**Candida albicans ATP-binding cassette transporter (SNQ2)**

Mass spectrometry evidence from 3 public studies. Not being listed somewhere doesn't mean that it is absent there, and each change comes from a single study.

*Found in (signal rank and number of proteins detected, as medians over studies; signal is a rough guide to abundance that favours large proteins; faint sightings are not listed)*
cultured cells | no. 1800 of 4300 (1 study)
bone marrow-derived macrophages (Mus musculus with Candida albicans) | no. 5200 of 9300 (1 study)

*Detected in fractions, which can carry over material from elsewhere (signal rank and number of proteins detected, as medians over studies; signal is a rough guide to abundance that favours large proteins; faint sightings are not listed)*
cultured cells, mitochondria | no. 180 of 2000 (1 study)